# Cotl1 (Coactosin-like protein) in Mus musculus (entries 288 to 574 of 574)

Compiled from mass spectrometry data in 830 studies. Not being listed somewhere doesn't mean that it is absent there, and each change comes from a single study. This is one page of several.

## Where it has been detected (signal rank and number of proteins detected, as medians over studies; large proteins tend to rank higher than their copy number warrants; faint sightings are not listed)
3T3-L1 adipocytes [#1500 of 3000 (1 study)]
pulmonary artery smooth muscle cells [#1300 of 2200 (1 study)]
gastruloids [#2000 of 5000 (1 study)]
lymph node fibroblastic reticular cells [#1500 of 2800 (1 study)]
retinal progenitor cells [#2000 of 4700 (1 study)]
heart [#2000 of 4700 (19 studies, middle half 1600 to 2200)]
MPC3 cells [#1500 of 2500 (1 study)]
glomerular endothelial cells [#1900 of 4000 (1 study)]
spinal cord stem cell cultures [#2100 of 4900 (1 study)]
primary myoblasts [#2300 of 6000 (1 study)]
mini-oocytes [#2300 of 6000 (1 study)]
pericytes [#2100 of 5000 (1 study)]
LM3 cells [#2300 of 5800 (1 study)]
muscle stem cells [#2400 of 5900 (2 studies, 1600 to 3200)]
pancreatic cancer cells [#2600 of 7100 (1 study)]
left ventricle [#2200 of 4900 (4 studies, 2000 to 2400)]
morula [#1800 of 3300 (1 study)]
aorta [#2000 of 4000 (4 studies, 1100 to 3000)]
rectus femoris muscle [#1700 of 2700 (1 study)]
right ventricle [#2300 of 4900 (3 studies, 2000 to 2500)]
pluripotent stem cells [#2700 of 7000 (1 study)]
mIMCD3 cells [#2400 of 5400 (1 study)]
B16-F10 cells [#2900 of 7400 (1 study)]
round spermatids [#2600 of 6100 (2 studies, 1900 to 3400)]
full-grown oocytes [#2100 of 3800 (2 studies)]
blastocyst [#2300 of 4300 (2 studies, 1800 to 2700)]
skin fibroblasts [#2600 of 5400 (1 study)]
MIN6 cells [#3200 of 8300 (1 study)]
hepatocytes [#3000 of 7100 (2 studies, 2500 to 3500)]
oocytes [#2200 of 3700 (3 studies, 2000 to 2500)]
gastrocnemius muscle [#2500 of 4700 (2 studies, 1700 to 3300)]
intestinal crypts [#2300 of 3800 (2 studies, 1800 to 2800)]
cardiomyocytes [#2800 of 5500 (1 study)]
8-cell embryo [#2400 of 3900 (2 studies, 1600 to 3200)]
late 2-cell embryo [#2900 of 5200 (2 studies, 2300 to 3500)]
spermatocytes [#3700 of 7000 (1 study)]
E0771 cells [#3600 of 6000 (1 study)]
mammary xenograft tumor (Homo sapiens with Mus musculus) [#4300 of 8100 (1 study)]
LLC cells [#3700 of 5500 (1 study)]
ML-1 cells [#4400 of 7000 (1 study)]

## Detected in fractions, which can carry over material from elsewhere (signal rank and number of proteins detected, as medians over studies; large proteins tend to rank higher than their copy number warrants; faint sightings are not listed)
brain microvessels, microvascular fragments [#27 of 9100 (1 study)]
bone marrow neutrophils, neutrophil extracellular traps [#23 of 4600 (1 study)]
bone marrow neutrophils, neutrophil extracellular traps (Mus musculus with SFTS virus) [#32 of 4200 (1 study)]
gonadal white adipocytes, culture medium [#53 of 6900 (1 study)]
bone marrow-derived macrophages, culture medium [#45 of 1200 (1 study)]
T-cell blasts, T-cell immunological synaptosomes [#79 of 3300 (1 study)]
bone marrow, cytoplasm [#150 of 7300 (1 study)]
hippocampus, cytosol [#200 of 7800 (1 study)]
T-cell blasts, exosomes [#130 of 3100 (1 study)]
dental epithelium, cytoplasm [#69 of 790 (1 study)]
cytotoxic T cells, culture medium [#82 of 1000 (1 study)]
mast cells, secretome [#48 of 340 (1 study)]
cortical cultures, culture medium (Mus musculus with Human alphaherpesvirus 1) [#140 of 2600 (1 study)]
mast cell intracellular traps, secretome [#59 of 440 (1 study)]
T cells, extracellular vesicles [#75 of 620 (1 study)]
bone marrow-derived macrophages, extracellular vesicles [#87 of 830 (1 study)]
cortical neuron soma, soma [#230 of 5800 (1 study)]
blood serum, VLDL [#100 of 960 (1 study)]
primary neurons, culture medium [#71 of 470 (1 study)]
hippocampus, soluble fraction [#130 of 1500 (1 study)]
astrocytes, culture medium [#200 of 3400 (1 study)]
MH-S cells, extracellular vesicles [#220 of 4300 (1 study)]
dental epithelium, nucleus [#150 of 2000 (1 study)]
cerebral cortex, cytosol [#340 of 8200 (1 study)]
cortical neuron neurites, neurites [#260 of 4500 (1 study)]
cortical cultures, culture medium [#210 of 2500 (1 study)]
small intestinal epithelial cells, cytosol [#320 of 4900 (1 study)]
lens, membranes [#81 of 330 (1 study)]
cytotoxic T cells, extracellular vesicles [#150 of 1100 (2 studies, 120 to 190)]
cancer-associated fibroblasts, culture medium [#310 of 3400 (1 study)]
bone marrow c-Kit+ cells, culture medium [#180 of 1000 (1 study)]
hippocampus, plaque penumbra 2 [#120 of 440 (1 study)]
mesothelial cells, cytosol [#380 of 4200 (1 study)]
kidney, nuclear extract [#520 of 7200 (1 study)]
8661 pancreatic cancer cells, culture medium [#310 of 2600 (1 study)]
striatum, synaptic membranes [#310 of 2400 (1 study)]
bone marrow, membranes [#610 of 8500 (1 study)]
Tm1 cells, culture medium [#210 of 940 (1 study)]
inferior colliculus, synaptosome-enriched P2 fraction [#490 of 4700 (1 study)]
retina photoreceptor segments, photoreceptor segments [#400 of 3000 (1 study)]
RAW264.7 cells, extracellular vesicles [#240 of 930 (1 study)]
retina outer nuclear layer, outer nuclear layer [#450 of 3200 (1 study)]
pancreatic cancer cells, culture medium [#450 of 2800 (1 study)]
striatum, synaptosomes [#770 of 7800 (1 study)]
induced regulatory T cells, cell surface [#430 of 2400 (1 study)]
embryonic fibroblasts, cytoplasm [#390 of 2000 (1 study)]
liver, post-nuclear supernatant [#550 of 3800 (1 study)]
bone marrow-derived dendritic cells, phagosomes [#430 of 2300 (1 study)]
stem cells, chromatin [#600 of 4300 (1 study)]
Neuro-2a cells, soluble fraction [#340 of 1300 (1 study)]
cortical neurons, axons [#340 of 1100 (1 study)]
C2C12 cells, cytoplasm [#920 of 6900 (1 study)]
hippocampus, synaptosomes [#810 of 4900 (4 studies, 450 to 1000)]
lung, nuclear extract [#1000 of 7400 (1 study)]
hippocampus, P2 membrane fraction [#630 of 2900 (1 study)]
frontal cortex, synaptosomes [#690 of 3000 (1 study)]
brain, extracellular vesicles [#580 of 2100 (1 study)]
brain, mitochondria [#700 of 3100 (1 study)]
brain, membranes [#600 of 2200 (2 studies, 270 to 920)]
cerebral cortex, synaptosomes [#1100 of 6400 (2 studies, 770 to 1400)]
synaptosomes [#770 of 3000 (1 study)]
brain, synaptoneurosomes [#950 of 4300 (1 study)]
liver, extracellular matrix [#790 of 2800 (1 study)]
spinal cord, insoluble fraction [#960 of 3800 (1 study)]
cerebellum, synaptic membranes [#860 of 3000 (1 study)]
embryonic stem cells, nucleus [#1200 of 4200 (1 study)]
embryonic stem cells, chromatin [#1800 of 7900 (1 study)]
brain endothelial cells, extracellular vesicles [#1400 of 4900 (1 study)]
cerebral cortex, synaptoneurosomes [#2400 of 8600 (1 study)]

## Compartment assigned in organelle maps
cytosol [RAW264.7 cells]

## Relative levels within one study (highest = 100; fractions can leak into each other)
podocytes 100, mesangial cells 18, glomerular endothelial cells 6
spleen 100, kidney 48, cerebellum 41, telencephalon 36, down to liver 28
brain 100, kidney 84, liver 33
spleen 100, lung 42, thymus 24, kidney 7
cultured microglia 100, microglia 52, BV-2 cells 23
brain 100, kidney 87, liver 34
spleen 100, bone marrow 99, kidney 69, brain 49, down to heart 8
fractions of neural stem cells: cytosol 100, whole 51, nucleus 8
fractions of 4T1 cells: motile vesicles 100, blebbisomes 86, large extracellular vesicles 50, 2800 g pellet 25, down to small extracellular vesicles 23

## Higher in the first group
aorta arch of adult male Ldlr-/- mice; high-fat diet vs normal chow diet: 9.6x (n=5)
aorta segments of adult male Apoe-/- mice; angiotensin II infusion vs saline: 1.5x (n=48)
aorta segments of adult male Ldlr-/- mice; angiotensin II infusion vs saline: 2.2x (n=48)
aorta of Ldlr-deficient mice; high-fat diet vs regular chow diet, 3 months: 5.4x (n=4)
aorta of Ldlr-deficient mice; high-fat diet vs regular chow diet, 6 months: 12x (n=4)
single pre-implantation mouse embryos; mTOR inhibitor (5 days) vs normal E4.5: 2.7x (n=4)
single pre-implantation mouse embryos; L-carnitine vs none, both under mTOR inhibitor for 5 days: 1.9x (n=4)
blood plasma of C57BL/6 (Black) mice; 12 days after Trypanosoma brucei brucei infection vs before infection, in control Black mice: 2.7x (n=3)
blood plasma of haptoglobin-knockout mice; 12 days after Trypanosoma brucei brucei infection vs before infection, in haptoglobin-knockout mice: 2.2x (n=3)
membrane fraction of bone marrow cells from INR leukemic mice co-cultured with bone marrow endothelial cells; Compound 27 Elovl1 inhibitor (7 days) vs vehicle: 1.6x (n=3)
sorted CD45-intermediate B220-intermediate IgM-negative pro- and pre-B cell precursors from bone marrow of mice; leukemia with heterozygous mutant IL7R vs control pro/pre-B cells: 2.4x (n=3)
laser-microdissected brain tissue regions of mice; amyloid plaques of APPPS1-21 mice vs regions of non-transgenic littermates: 3.4x (n=6)
bronchoalveolar lavage fluid of mice; LPS (48 h) vs unchallenged, wild type mice: 1.6x
interscapular brown adipose tissue of mice; high-fat diet vs normal chow diet: 2.1x (n=4)
brown adipose tissue of mice; Emc3 knockout vs floxed control: 1.9x (n=3)
cerebrospinal fluid of mice; A30P alpha-synuclein transgenic vs wild type, at 18 months of age: 3.5x (n=6)
cerebrospinal fluid of mice; 18 months vs 3 months of age, A30P transgenic: 4.2x (n=6)
decellularized extracellular matrix of colon from mice; DSS colitis day 10 vs healthy: 1.7x (n=5)
corpus callosum of mice; lysolecithin lesion at 7 dpi vs no injection: 2.2x (n=4)
corpus callosum of mice; lysolecithin lesion at 14 dpi vs no injection: 2.9x (n=5)
mouse E14Tg2a embryonic stem cells; 2iL to serum/LIF for 7 days vs 2iL: 2.6x (n=3)
female 1.8 XX mouse embryonic stem cells; Klhl13 and Dusp9 heterozygous deletion vs XX wild type: 3.1x (n=6)
mouse CCE embryonic stem cells; wild-type LSD1 rescue vs Lsd1 knockout: 2.5x (n=4)
mouse CCE embryonic stem cells; catalytic-mutant LSD1 (A540E/K662A) rescue vs Lsd1 knockout: 2x (n=4)
epididymal visceral white adipose tissue of mice; 8 weeks high-fat diet vs 8 weeks regular chow: 8.3x (n=5)
epididymal visceral white adipose tissue of mice; 4 weeks high-fat diet then 4 weeks chow vs 8 weeks regular chow: 11x (n=5)
forepaws of mice; RDEB vs wild type, 3-4 weeks old: 3.4x (n=3)
mouse embryonic stem cell-derived gastruloids; 120 h vs 0 h: 1.6x (n=3)
medium conditioned for 24 h by gonadal white adipose tissue adipocytes from high-fat-diet-fed mice; medium from Atg7 knockout adipocytes vs medium from wild type adipocytes, both on high-fat diet: 1.7x (n=4)
hearts of 26-day-old Bud23 fl/fl mice; Bud23 knockout (Mck-Cre) vs Cre-negative littermate control: 1.6x (n=3)
heart tissue of mice; heterozygous Chchd10 mutant knock-in vs wild type: 1.5x (n=4)
hearts of mice; AAV wild-type Rbm20 vs PBS, in wild-type mice: 1.7x (n=4)
conditioned medium (secretome) of cultured wild-type mouse hepatocytes; TGFB1 vs untreated, in wild-type hepatocytes: 2.6x (n=4)
conditioned medium (secretome) of cultured c-Rel knockout mouse hepatocytes; TGFB1 vs untreated, in c-Rel knockout hepatocytes: 3.8x (n=4)
neutrophils differentiated from mouse Hoxb8 cells for 4 days vs mouse Hoxb8 cell-derived progenitors, before differentiation; day 4 neutrophils vs day 0 progenitors, control cells: 6.9x (n=3)
kidney of adult mice; unilateral ureteral obstruction vs sham operation: 2.1x (n=5)
mouse kidney medullary (KM) cells; ethanol vs untreated, in wild-type cells: 3.2x (n=3)
mouse kidney medullary (KM) cells; ethanol vs untreated, in Bbs4 knockout cells: 2.7x (n=3)
left ventricle of adult mice; high-fat diet, L-NAME and chronic hypoxia vs standard chow diet: 1.6x (n=5)
left ventricle of adult mice; chronic hypoxia added to high-fat diet and L-NAME vs high-fat diet and L-NAME alone: 1.7x (n=5)
whole lenses of postnatal day 1 C57BL/6J mice vs whole lenses of embryonic day 15.5 C57BL/6J mice; postnatal day 1 vs embryonic day 15.5, wild type: 1.8x (n=3)
liver of C57BL/6N-background mice; Apc/Smad4 intestinal cancer cachexia vs wild-type littermates, females: 1.5x (n=2)
liver of C57BL/6N-background mice; Apc/Smad4 intestinal cancer cachexia vs wild-type littermates, males: 1.6x (n=2)
liver of mice; CDAHFD vs regular chow: 1.8x (n=6)
liver of male C57BL/6 mice; CCl4 vs olive oil control: 2.1x (n=3)
liver of LAP-tTA/tetO-MYC mice; MYC-driven hepatocellular carcinoma (MYC on) vs normal liver (MYC off): 2.2x (n=9)
livers of adult female mice after 24 h fasting; hepatocyte Tsc1 knockout with RagA GTP vs wild type: 1.4x (n=4)
liver of mice; advanced NASH (fibrotic) vs normal: 2.4x (n=8)
liver of Ldlr-deficient mice; high-fat diet vs regular chow diet, 6 months: 12x (n=6)
liver of mice; old (19-21 months) vs young adult (3-4 months): 2x (n=5)
cytoplasmic fraction of livers from 3-month-old C57BL/6 mice; hepatocyte-specific Atg7 knockout vs control: 2.7x
cytoplasmic fraction of livers from 3-month-old C57BL/6 mice; hepatocyte Atg7 knockout with p62 S351A vs control: 2.3x
liver of adult male mice; fast food-mimicking diet vs low-fat diet, both at 22 °C for 24 weeks: 2.3x (n=6)
lung of adult male C57BL/6 mice; LPS vs saline control: 1.6x (n=3)
lung of adult male C57BL/6 mice; LPS plus insulin vs saline control: 1.5x (n=3)
lung tissue of mice; bleomycin-induced fibrosis at day 28 vs healthy day 0: 1.8x (n=4)
lung tissue of mice; bleomycin vs saline, in Vcan heterozygous mice: 6.5x (n=3)
lung of adult C57BL/6J mice; bleomycin (21 days) vs PBS, in wild type: 1.6x (n=3)
cultured primary mouse mast cells; IgE, IL-4 and IL-33 vs untreated: 1.8x (n=4)
purified monocytic myeloid-derived suppressor cells differentiated ex vivo from bone marrow of C57BL/6 mice vs ex vivo differentiated bone marrow-derived myeloid cells of C57BL/6 mice cultured in B16F0-MCSF conditioned medium; monocytic MDSC vs TAM: 4.3x (n=3)
mouse prostate cancer MPC3 cells; RNF185 shRNA knockdown vs empty pLKO vector control: 1.8x (n=3)
pancreas of mice; cerulein-induced acute pancreatitis vs sham: 3x (n=6)
right ventricle of mice; Pkp2 conditional knockout vs control: 2.7x (n=5)
right ventricle of male C57BL/6J mice; old (20 months) vs young (3 months): 1.6x (n=5)
right ventricle of adult mice; high-fat diet, L-NAME and chronic hypoxia vs standard chow diet: 2.1x (n=4)
right ventricle of adult mice; chronic hypoxia vs standard chow diet (normoxia): 1.6x (n=4)
right ventricle of adult mice; chronic hypoxia added to high-fat diet and L-NAME vs high-fat diet and L-NAME alone: 2.1x (n=5)
sciatic nerve of 4-week-old male mice; spared nerve injury vs sham surgery, 14 days after: 1.7x (n=6)
skin of mice; skin incision vs sham: 2.5x (n=3)
back skin of adult mice; imiquimod with vehicle gel vs vehicle gel only: 3.1x (n=6)
spleen of C57BL/6J mice; 4 weeks vs 1 week of age: 2.6x (n=10)
tears of adult female mice; corneal abrasion (18 h) vs basal, in Pax6+/+ mice: 1.8x (n=5)
tears of adult male mice; corneal abrasion (18 h) vs basal, in Pax6+/- mutant mice: 2.8x (n=5)
testis of 11-month-old male mice; human aromatase overexpression (AROM+) vs wild type: 4.3x (n=3)
testis of six-week-old male C57 mice; NHWD870 (4 mg/kg, 3 weeks) vs untreated: 1.4x (n=3)
24 h urine collections from adult LRP2(fl/fl);apoE-Cre mice; proximal tubule megalin deletion vs Cre-negative control, before cardiac arrest and CPR: 8.1x (n=2)
ventricular septum of male C57BL/6J mice; old (20 months) vs young (3 months): 1.8x (n=5)
visceral white adipose tissue of adult male C57BL/6 mice; high-fat diet vs control diet: 2.8x (n=6)

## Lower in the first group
primary B cells from mouse lymph nodes, activated in culture; LPS + IL-4 stimulation vs naive: 2.2x (n=3)
primary B cells from mouse lymph nodes; activated vs naive: 2x (n=3)
CD19+ B cells sorted from lymph nodes of adult C57BL/6 mice; LPS and IL-4 (24 h) vs naive: 2x (n=3)
B cells purified from lymph nodes of adult C57BL/6 mice; anti-CD40 + IL-4 (40 h) vs naive: 3.5x (n=3)
B cells purified from lymph nodes of adult C57BL/6 mice; anti-IgM (40 h) vs naive: 2.8x (n=3)
B cells purified from lymph nodes of adult C57BL/6 mice; anti-IgM + anti-CD40 (40 h) vs naive: 3.2x (n=3)
B cells purified from lymph nodes of adult C57BL/6 mice; anti-IgM + anti-CD40 + IL-4 (40 h) vs naive: 4.1x (n=3)
B cells purified from lymph nodes of adult C57BL/6 mice; anti-IgM + IL-4 (40 h) vs naive: 4.7x (n=3)
single pre-implantation mouse embryos; FOXO inhibitor vs none, both under mTOR inhibitor for 5 days: 1.7x (n=4)
single pre-implantation mouse embryos; CPT1 inhibitor vs none, both under mTOR inhibitor for 5 days: 2.2x (n=4)
single pre-implantation mouse embryos; FOXO inhibitor vs none, both with L-carnitine under mTOR inhibitor for 5 days: 4.2x (n=5)
flow-sorted bone marrow neutrophils of adult mice; Candida albicans infection (5 days) vs PBS injection: 1.8x (n=3)
sorted CD45-intermediate B220-intermediate IgM-negative pro- and pre-B cell precursors from bone marrow of mice; leukemia with homozygous mutant IL7R vs control pro/pre-B cells: 3.5x (n=3)
primary CD4+ T cells from mice transduced with an empty vector; CD3/CD28 activation for 24 h vs non-stimulated, empty vector: 2.2x (n=4)
primary CD4+ T cells from mice transduced with an empty vector; CD3/CD28 activation for 48 h vs non-stimulated, empty vector: 3.3x (n=4)
CD8+ T cells from wild-type mice; CD3/CD28 stimulation for 48 h vs not stimulated, Foxk1 knockout: 2.6x (n=4)
cochleae of male BALB/c mice vs cochleae of adult male BALB/c mice; neonatal vs normal-hearing adult: 2.4x (n=3)
EpCAM+ colonic epithelial cells sorted from distal colon of C57BL/6 mice; wild-type C. rodentium-attached cells (6 dpi) vs uninfected: 2.8x (n=3)
EpCAM+ colonic epithelial cells sorted from distal colon of C57BL/6 mice; CRM12 C. rodentium-attached cells (6 dpi) vs uninfected: 2.4x (n=3)
EpCAM+ colonic epithelial cells sorted from distal colon of C57BL/6 mice; C. rodentium-attached vs non-attached cells, wild-type infection at 6 dpi: 1.6x (n=3)
EpCAM+ colonic epithelial cells sorted from distal colon of C57BL/6 mice; C. rodentium-attached vs non-attached cells, CRM12 infection at 6 dpi: 1.4x (n=3)
mouse embryonic fibroblasts and early iPSC colonies during reprogramming with Yamanaka factors; CYLD-deficient vs wild-type, day 4 of reprogramming: 1.7x (n=3)
immortalized mouse embryonic fibroblasts; Clpp knockout vs control, both with non-targeting siRNA: 4.4x (n=3)
immortalized mouse embryonic fibroblasts; Lonp1 siRNA knockdown (48 h) vs non-targeting siRNA: 1.8x (n=3)
immortalized mouse embryonic fibroblasts; Clpp knockout plus Lonp1 knockdown vs control: 6.5x (n=3)
mouse embryonic stem cells (E14TG2a) differentiated towards epiblast-like cells; 24 h of epiblast-like cell induction vs untreated: 1.6x (n=4)
mouse embryonic stem cells (E14TG2a) differentiated towards epiblast-like cells; 48 h of epiblast-like cell induction vs untreated: 2.1x (n=4)
mouse CCE embryonic stem cells; Lsd1 knockout vs wild type: 2.6x (n=4)
epiblast-like cells differentiated for 48 h from mouse J1 embryonic stem cells vs naive mouse J1 embryonic stem cells cultured in 2i/LIF; epiblast-like cells (48 h differentiation) vs naive embryonic stem cells, both wild type: 1.8x (n=3)
mouse embryonic stem cell-derived gastruloids; 48 h vs 0 h: 2x (n=3)
mouse embryonic stem cell-derived gastruloids; 72 h vs 0 h: 1.8x (n=3)
mouse embryonic stem cell-derived gastruloids; 96 h vs 0 h: 1.5x (n=3)
immortalized mouse macrophages (wild type); LPS (24 h) vs untreated: 1.5x (n=3)
immortalized mouse macrophages with CRISPR MARCKS knockout; LPS (24 h) vs untreated, in MARCKS knockout cells: 1.7x (n=3)
intestinal epithelial cells isolated from the colon of mice; wild-type Citrobacter rodentium infection vs uninfected: 1.6x (n=2)
whole lenses of postnatal day 1 C57BL/6J mice; K6W-Ub transgenic vs wild type, at postnatal day 1: 1.4x (n=3)
mitochondria isolated from liver of adult C3H/HeJ mice; DEN-induced tumor vs nontumor tissue of DEN-treated mice: 1.7x (n=9)
liver of male C57BL/6 mice; NPLC0393 vs no NPLC0393, both with CCl4: 1.7x (n=3)
liver of mice; HPRT1 DsiRNA lipid nanoparticles vs no lipid nanoparticles, LDLR knockout: 1.7x (n=3)
liver of C57BL/6J mice; 4 weeks vs 1 week of age: 2.2x (n=10)
extracellular vesicles from mouse macrophage cultures; Ba-EVs (periodontitis model) vs control EVs: 2x (n=3)
mouse embryonic fibroblast (MEF) cells; osmotic stress (sucrose 450 mosm/L, 24 h) vs control medium, both mock transfected: 1.7x (n=5)
naive CD4+ T cells purified from spleens of mice; 24 h activation with anti-CD3/CD28 vs resting, young mice: 2.4x (n=3)
back skin of adult mice; cligosiban vs vehicle gel, both with imiquimod: 1.5x (n=6)
flow-sorted splenic CD4+ T cells from Plasmodium chabaudi-infected mice at day 6 of infection; activated (CD11a-positive) vs control (CD11a-negative) CD4+ T cells, in wild-type mice: 1.6x (n=3)
flow-sorted splenic CD4+ T cells from Plasmodium chabaudi-infected mice at day 6 of infection; activated (CD11a-positive) vs control (CD11a-negative) CD4+ T cells, in P2rx7 knockout mice: 2.1x (n=3)
subcutaneous white adipose tissue of male C57BL/6J mice; cold (5 °C) vs thermoneutral (30 °C), 3 weeks: 1.9x (n=5)

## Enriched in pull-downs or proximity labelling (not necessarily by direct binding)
BiCAP GFP-trap pull-downs of FAM134B1-Venus fragment complexes from C2C12 myotubes; FAM134B1/FAM134B2 complex pull-down vs uninduced control: 2x (n=4)

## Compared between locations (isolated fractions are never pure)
extracellular vesicles from mouse 4T1 breast cancer cells; MoVes vs small EVs: 4.8x higher (n=3)
extracellular vesicles from mouse 4T1 breast cancer cells; MoVes vs large EVs: 1.7x higher (n=3)
Mus musculus; abscess interface vs cortex, 10 days post infection: 6.1x higher (n=2)
Mus musculus bone marrow monocytes; CD11b-high vs CD11b-low precursors, both from control mice: 1.6x higher (n=4)
Mus musculus brain; MDVs vs parental mitochondria, PINK1 wild-type: 5.8x higher (n=3)
Mus musculus brain; MDVs vs parental mitochondria, PINK1 knockout: 7.6x higher (n=3)
Mus musculus; brain capillary fraction vs whole brain lysate: 7.2x lower (n=4)
Mus musculus; isolated brain endothelial cells vs full brain tissue: 3.6x lower (n=4)
Mus musculus synaptic membranes; cerebellum vs hippocampus, males: 4.2x higher (n=4)
Mus musculus; secretory progenitors and deep crypt secretory cells vs stem cells: 2.4x lower (n=3)
Mus musculus; GFP-positive interneurons vs GFP-negative cells, both from sham mice: 4.1x lower (n=6)
Mus musculus; GFP-positive interneurons vs GFP-negative cells, both sham: 4.6x lower (n=6)
Mus musculus; dorsal spinal cord vs dorsal root ganglia: 1.6x higher (n=6)
FACS-sorted cells from mouse embryonic stem cell-derived gastruloids; BFP-positive vs reporter-negative cells: 1.7x lower (n=3)
FACS-sorted cells from mouse embryonic stem cell-derived gastruloids; RFP-positive vs reporter-negative cells: 2.6x higher (n=3)
Mus musculus; hippocampus vs cerebral cortex: 1.6x higher (n=16)
Mus musculus nuclear extract; kidney vs liver, ZT4: 7.7x higher (n=3)
Mus musculus nuclear extract; kidney vs liver, ZT7: 8.2x higher (n=3)
Mus musculus nuclear extract; kidney vs liver, ZT10: 5x higher (n=3)
Mus musculus; abscess vs cortex, 10 days post infection: 5x higher (n=2)
Mus musculus; liver vs kidney: 1.6x lower (n=4)
Mus musculus; liver vs brain: 3x lower (n=2)
Mus musculus; liver vs brain: 2.9x lower (n=2)
Mus musculus; lung vs kidney: 5.3x higher (n=3)
Mus musculus nuclear extract; lung vs liver, ZT7: 6x higher (n=3)
Mus musculus; mesangial cells vs endothelial cells: 3.2x higher (n=5)
mouse neural stem cells; nucleus vs whole cell input: 6.5x lower (n=4)
mouse neural stem cells; nucleus vs cytosol: 13x lower (n=4)
Mus musculus; pDC vs cDC2: 4x lower (n=4)
Mus musculus; podocytes vs endothelial cells: 17x higher (n=5)
Mus musculus; preCFU-E vs preMegE, both wild type: 2x lower (n=3)
heart tissue of mice; right atrium vs right ventricle: 1.8x higher (n=3)
Mus musculus; epithelial cell-enriched fraction vs whole jejunum tissue: 1.9x lower (n=9)
Mus musculus T-cell blasts; TIS vs parental cell lysate: 7.1x higher (n=3)
Mus musculus T-cell blasts; exosomes vs parental cell lysate: 5.7x higher (n=3)
Mus musculus T-cell blasts; TIS vs parental cell lysate: 8.6x higher (n=3)
Mus musculus; thymus vs spleen: 4.7x lower (n=3)

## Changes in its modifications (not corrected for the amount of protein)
S141 phosphorylation (Q9CQI6): mouse Ba/F3 pro-B cells expressing JAK2; JAK2 V617F vs wild-type JAK2, both untreated: 1.6x lower (n=4)
S141 phosphorylation (Q9CQI6): mouse Ba/F3 pro-B cells expressing JAK2; EPO vs untreated, wild-type JAK2: 1.8x lower (n=4)
S141 phosphorylation (Q9CQI6): mouse Ba/F3 pro-B cells expressing JAK2 V617F; Ybx1 shRNA knockdown vs non-targeting shRNA: 2.2x higher (n=4)
S141 phosphorylation (Q9CQI6): mouse Ba/F3 cells expressing FLT3-ITD with the insertion in the juxtamembrane domain; quizartinib (24 h) vs untreated: 2x higher (n=4)
Y14 phosphotyrosine (Q9CQI6): mouse NMuMG mammary epithelial cells stably expressing the indicated construct; Fgfr2 lacking exon 18 vs full-length Fgfr2: 2.6x higher (n=3)